**Glycine max LOC100783267 (Bet_v_1 domain-containing protein) [C6SZA9]**

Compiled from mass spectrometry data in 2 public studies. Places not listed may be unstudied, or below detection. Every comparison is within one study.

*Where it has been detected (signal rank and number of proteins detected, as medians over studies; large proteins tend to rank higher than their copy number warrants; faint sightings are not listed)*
- leaf: #1100 of 7200 (1 study)
- root: #2000 of 5500 (1 study)

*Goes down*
- flooding (2 days) vs non-flooded, in wild type [roots including hypocotyl of 4-day-old soybean seedlings, cultivar Enrei]: 2.7-fold (n=3)